**Rusf1 (RUS family member 1), Rattus norvegicus [Q499P8]**

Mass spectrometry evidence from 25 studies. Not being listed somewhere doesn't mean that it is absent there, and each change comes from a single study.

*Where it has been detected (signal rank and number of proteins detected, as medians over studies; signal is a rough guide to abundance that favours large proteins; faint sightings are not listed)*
biotube graft; #810 of 1600 (1 study)
liver; #1800 of 3800 (4 studies, 1100 to 2100)
lung; #2600 of 7600 (2 studies, 2500 to 2700)
neurointermediate lobe of pituitary; #2800 of 7400 (2 studies, 2800 to 2900)
INS-1E cells; #3500 of 10000 (1 study)
frontal cortex; #2800 of 5800 (2 studies, 2700 to 3000)
lateral septum; #2300 of 3800 (1 study)
bone marrow mesenchymal stromal cells; #3400 of 7300 (1 study)
hippocampus; #3600 of 8000 (3 studies, 3300 to 4300)
spinal cord; #2900 of 4900 (3 studies, 2000 to 4100)
medial amygdala; #3000 of 4500 (1 study)
primitive heart tube; #4100 of 7100 (1 study)
glomerulus; #3900 of 6200 (1 study)
kidney; #4700 of 7600 (2 studies, 3800 to 5600)

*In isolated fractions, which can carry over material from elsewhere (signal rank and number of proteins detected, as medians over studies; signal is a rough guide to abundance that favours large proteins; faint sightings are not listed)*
liver, microsomes; #1200 of 5400 (1 study)
INS-1E cells, membranes; #1700 of 9300 (1 study)

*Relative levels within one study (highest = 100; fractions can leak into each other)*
fractions of INS-1E cells: membranes 100, whole 37, nucleus 14

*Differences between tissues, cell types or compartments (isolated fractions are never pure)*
Rattus norvegicus INS-1E cells; membrane fraction vs total lysate: 2.2x higher (n=3)
Rattus norvegicus INS-1E cells; nucleus vs total lysate: 2.7x lower (n=3)
Rattus norvegicus; lung vs kidney: 2.4x higher (n=4)